# Tc00.1047053506945.30 (CAS/CSE/importin domain protein, putative) in Trypanosoma cruzi

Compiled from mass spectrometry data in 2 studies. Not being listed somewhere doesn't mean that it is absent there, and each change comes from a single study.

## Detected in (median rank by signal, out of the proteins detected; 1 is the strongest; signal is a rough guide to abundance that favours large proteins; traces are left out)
  cultured cells (Trypanosoma cruzi with Rattus norvegicus)	rank 580 of 3100 (1 study)
  amastigotes	rank 860 of 4700 (1 study)
  epimastigotes	rank 1400 of 7500 (1 study)
  cultured cells	rank 960 of 3200 (1 study)
  trypomastigotes	rank 1200 of 3400 (1 study)

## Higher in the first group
  metacyclic trypomastigotes vs epimastigotes [Trypanosoma cruzi Sylvio X10 metacyclic trypomastigotes purified from culture vs Trypanosoma cruzi Sylvio X10 epimastigotes from axenic culture]: 1.3x (n=4)
  amastigotes vs epimastigotes [Trypanosoma cruzi Sylvio X10 amastigotes purified from infected H9-C2 cardiomyocyte cultures vs Trypanosoma cruzi Sylvio X10 epimastigotes from axenic culture]: 1.8x (n=4)
  cell-derived trypomastigotes vs epimastigotes [Trypanosoma cruzi Sylvio X10 cell culture-derived trypomastigotes from infected H9-C2 cardiomyocyte cultures vs Trypanosoma cruzi Sylvio X10 epimastigotes from axenic culture]: 1.4x (n=4)